Cytochrome b-c1 complex subunit Rieske, mitochondrial (UQCRFS1), Canis lupus

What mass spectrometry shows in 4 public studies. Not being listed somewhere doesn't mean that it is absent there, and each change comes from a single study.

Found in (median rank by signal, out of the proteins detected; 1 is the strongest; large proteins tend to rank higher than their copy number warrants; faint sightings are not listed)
mammary tumor: #600 of 2000 (1 study)
endothelial colony-forming cells: #2000 of 7200 (1 study)

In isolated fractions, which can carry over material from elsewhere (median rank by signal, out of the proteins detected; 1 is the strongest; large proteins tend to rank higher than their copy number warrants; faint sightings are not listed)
distal colon, mucus: #360 of 3600 (1 study)
cecum, mucus: #420 of 2700 (1 study)
jejunum, mucus: #510 of 3500 (1 study)
duodenum, mucus: #540 of 3300 (1 study)
ileum, mucus: #550 of 3100 (1 study)

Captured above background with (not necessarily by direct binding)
claudin 1 pull-down vs GFP alone, in anti-GFP pull-downs from MDCK-C7 cells expressing tagged human claudins or GFP: 2.1-fold (n=4)
claudin 2 pull-down vs GFP alone, in anti-GFP pull-downs from MDCK-C7 cells expressing tagged human claudins or GFP: 2.1-fold (n=4)